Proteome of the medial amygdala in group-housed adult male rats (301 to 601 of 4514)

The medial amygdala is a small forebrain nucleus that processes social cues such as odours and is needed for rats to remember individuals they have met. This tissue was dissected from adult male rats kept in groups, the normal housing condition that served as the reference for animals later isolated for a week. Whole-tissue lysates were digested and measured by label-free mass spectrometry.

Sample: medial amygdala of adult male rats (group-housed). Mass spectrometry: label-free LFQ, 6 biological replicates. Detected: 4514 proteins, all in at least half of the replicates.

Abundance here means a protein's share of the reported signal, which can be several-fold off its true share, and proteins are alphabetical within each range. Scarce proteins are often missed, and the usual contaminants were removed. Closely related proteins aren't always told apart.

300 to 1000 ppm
A0A0G2K8K0; A0A0G2QC06; A1i3; Aars1; Acat1; Acly; Acot7; Acsbg1; Acsf2; Acsl6; Actc1/Acta1; Actr1a.
Actr2; Add3; Adh5; Ahcy; Akr1a1; Akr1b1; Alcam; Aldh5a1; Aldh6a1; Aldh7a1; Aldh9a1; Ank3.
Anxa6; Ap1b1; Ap3b2; Ap3d1; Apoe; Aqp4; Arpc1a; Atl1; Atp1b2; Atp2b1; Atp2b3; Atp5f1d.
Atp6v1d; Baiap2; Ca2; Cadm3; Calb1; Camk2d; Cap2; Capzb; Cbr1; Cct2; Cct4; Cisd1.
Clasp2; Clta; Cltb; Cnrip1; Coro1a; Cox5a; Cox5b; Cox6a1; Cox6b1; Cpne6; Crip2; Ctnnb1.
Dbi; Dctn2; Ddah1; Ddx39b/Ddx39a; Dlg4; Dnajc6; Eef1a2; Ehd3; Eif5a; Epb41l2; Eprs1; Fabp5.
Fh; Flot1; Gad2; Gap43; Gja1; Glo1; Gls; Gnaq; Gnaz; Gpd2; Gphn; Gria2.
Gsto1; Gstp1; Hadha; Hnrnpd; Hnrnpl; Hnrnpu; Hprt1; Hspa4l; Icam5; Idh2; Idh3g; Kif5c.
Kpnb1; L1cam; Lancl2; Lasp1; Letm1; Lmna; Lrp1; Maoa; Map1lc3a; Map4; Mapre2; Mapre3.
Matr3; Mgst3; Mtch2; Mtpn; Napa; Napg; Ndufa10; Ndufa12; Ndufa4; Ndufa9; Ndufs2; Ndufs4.
Ndufs6; Negr1; Nipsnap1; Nme2; Nrcam; Nsfl1c; Ola1; Omg; Opa1; Opcml; Otub1; Oxct1.
Oxr1; Hemoglobin subunit beta-2 (P11517); ES1 protein homolog, mitochondrial (P56571); Pabpc1; Palm; Pc; Pcbp2; Pclo; Pcmt1; Pdxp; Pfkl; Pfn1.
Phb1; Phyhipl; Pip5k1c; Pitpna; Pnp; Ppfia3; Ppid; Ppp1ca; Ppp1r7; Ppp2r2a; Prdx2; Prepl.
Prkacb; Prkar2a; Prps1; Psat1; Pura; Pygm; Qdpr; Rab11b; Rab14; Rab1A; Rab3d; Rab5b.
Rab7a; Rala; Ranbp1; Rap1b; Rock2; Rpl4; Rps3; Rps8; Rtn3; Rufy3; Sccpdh; Scrn1.
Septin3; Septin6; Septin8; Sfxn1; Sfxn3; Sirt2; Slc25a22; Slc32a1; Slc3a2; Slc8a2; Sod2; Srcin1.
St13; Stmn1; Suclg1; Sv2b; Syngr1; Syngr3; Tagln3; Thop1; Tln2; Tmod2; Tpm3; Tst.
Tubb6; Txn; Txnl1; Ube2n; Uqcrfs1; Usp5; Usp9x; Vamp2; Vapa; Vat1; Vim; Vps35.
Ywhaq.

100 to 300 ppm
6430548M08Rikl; A0A0G2JTW9; A0A140TAA1; Abr; Ahi1; Aldh1b1; Aldh2; Ap2s1; Arpc4; Atp5mf; Atp6v1g2; Cadm2; Ccs; Cpe; Cttn; Cyb5b; Cyrib; Ddx17; Dhrs1; Dlst; Erc2; Fabp3; Fabp7; Flot2; Ganab; Gnas; Gstm5; Hadhb.
Hmgb1; Hnrnpc; Hnrnph2; Hnrnpm; Hspg2; Idh1; Ivd; Kif21a; Lamb2; Lgi1; Lmnb1; Me3; Mog; Myh9; Ncan; Ncl; Ndrg3; Ndufv2; Nrxn1; P4hb; Pacs1; Pak3; Pals2; Pcyox1; Pgrmc1; Pi4ka; Pin1; Ppib.
Ppp3cb; Prdx4; Prkcb; Prkce; Psma6; Psmd1; Psmd2; Ptk2b; Rab3c; Rack1; Rap1gds1; Rasal1; Rhob; Rps2; Rps9; Samm50; Sars1; Septin9; Taldo1; Tmsb4x; Tpp2; Tpt1; Trim2; Ube2v1; Ubqln2; Usp14; Vapb; Ywhab.